== Doxycycline effect on TCR-restimulated mouse cytotoxic T lymphocytes ==

Cultured mouse CD8+ cytotoxic T lymphocytes were restimulated through the T cell receptor with anti-CD3 for 4.5 hours, with or without doxycycline. Doxycycline blocks mitochondrial translation. Retriggering normally drives rapid synthesis of cytokines, chemokines and other effector proteins that killer T cells need to act repeatedly.

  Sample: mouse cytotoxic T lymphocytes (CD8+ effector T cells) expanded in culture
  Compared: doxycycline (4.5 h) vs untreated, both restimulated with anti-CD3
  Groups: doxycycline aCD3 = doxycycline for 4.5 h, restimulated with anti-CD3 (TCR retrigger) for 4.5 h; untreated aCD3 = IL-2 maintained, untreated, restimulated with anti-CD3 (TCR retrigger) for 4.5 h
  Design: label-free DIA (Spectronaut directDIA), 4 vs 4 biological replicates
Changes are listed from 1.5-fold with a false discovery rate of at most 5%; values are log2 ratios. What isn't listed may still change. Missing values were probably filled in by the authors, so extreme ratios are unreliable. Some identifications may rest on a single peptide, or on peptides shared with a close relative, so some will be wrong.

Of 5403 proteins tested, 1 was higher and 48 lower in “doxycycline aCD3” than in “untreated aCD3”.

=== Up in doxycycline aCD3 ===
Gene,Name,Log2 ratio,Same direction in
Ifrd1,Interferon-related developmental regulator 1,+0.9,4/4

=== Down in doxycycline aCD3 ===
Gene name,Name,Log2 ratio,Same direction in
Il3,Interleukin-3,-4.9,4/4
Ifng,Interferon gamma,-2.9,4/4
Xcl1,Lymphotactin,-2.9,4/4
Crtam,Cytotoxic and regulatory T-cell molecule,-2.8,4/4
Tnfsf9,Tumor necrosis factor ligand superfamily member 9,-2.7,4/4
Ccl1,C-C motif chemokine 1,-2.7,4/4
Rgcc,Regulator of cell cycle RGCC,-2.2,4/4
Bcl2a1,Bcl-2-related protein A1,-2.1,4/4
Crabp2,Cellular retinoic acid-binding protein 2,-1.9,4/4
Tnfsf11,Tumor necrosis factor ligand superfamily member 11,-1.9,4/4
Nr4a3,Nuclear receptor subfamily 4 group A member 3,-1.7,4/4
Nfkbid,NF-kappa-B inhibitor delta,-1.7,4/4
Ccl4,C-C motif chemokine 4,-1.7,4/4
Nr4a1,Nuclear receptor subfamily 4 group A member 1,-1.7,4/4
Ccl3,C-C motif chemokine 3,-1.6,4/4
Egr2,E3 SUMO-protein ligase EGR2,-1.5,4/4
Srxn1,Sulfiredoxin-1,-1.4,4/4
Kdm6b,Lysine-specific demethylase 6B,-1.4,4/4
Csf2,Granulocyte-macrophage colony-stimulating factor,-1.3,4/4
Furin,Furin,-1.3,4/4
Il1a,Interleukin-1 alpha,-1.1,4/4
Zfp36l1,mRNA decay activator protein ZFP36L1,-1.1,4/4
Tnfsf14,Tumor necrosis factor ligand superfamily member 14,-1.1,4/4
Cd160,CD160 antigen,-1.1,4/4
Tnf,Tumor necrosis factor,-1.0,4/4
Ppic,Peptidyl-prolyl cis-trans isomerase C,-1.0,4/4
Tnfaip3,Tumor necrosis factor alpha-induced protein 3,-1.0,4/4
B4galt5,"Beta-1,4-galactosyltransferase 5",-1.0,4/4
Pim1,Serine/threonine-protein kinase pim-1,-1.0,4/4
Zbtb32,Zinc finger and BTB domain-containing protein 32,-0.9,4/4
Il2,Interleukin-2,-0.9,4/4
Irf4,Interferon regulatory factor 4,-0.9,4/4
Sla,Src-like-adapter,-0.9,4/4
Mcl1,Induced myeloid leukemia cell differentiation protein Mcl-1 homolog,-0.9,4/4
Lilrb4a,Leukocyte immunoglobulin-like receptor subfamily B member 4A,-0.9,4/4
Coq8b,"Atypical kinase COQ8B, mitochondrial",-0.9,4/4
Klf13,Krueppel-like factor 13,-0.8,4/4
Fxyd5,FXYD domain-containing ion transport regulator 5,-0.8,4/4
Plek,Pleckstrin,-0.8,4/4
Rel,Proto-oncogene c-Rel,-0.8,4/4
Pomp,Proteasome maturation protein,-0.7,4/4
Lag3,Lymphocyte activation gene 3 protein,-0.7,4/4
Cox7a2l,"Cytochrome c oxidase subunit 7A2-like, mitochondrial",-0.7,4/4
Chchd2,Coiled-coil-helix-coiled-coil-helix domain-containing protein 2,-0.6,4/4
Plscr1,Phospholipid scramblase 1,-0.6,4/4
Sdcbp,Syntenin-1,-0.6,4/4
Tnfrsf4,Tumor necrosis factor receptor superfamily member 4,-0.6,4/4
Txn2,"Thioredoxin, mitochondrial",-0.6,4/4

Almost every change is a decrease, and the decreased proteins are largely those that anti-CD3 restimulation induces. They include IL-3, interferon gamma, lymphotactin, CCL1, CCL3, CCL4, TNF, GM-CSF and 4-1BB ligand. Doxycycline-treated cells therefore look partly like unstimulated cells for this set, consistent with reduced new protein synthesis rather than loss of pre-existing proteins.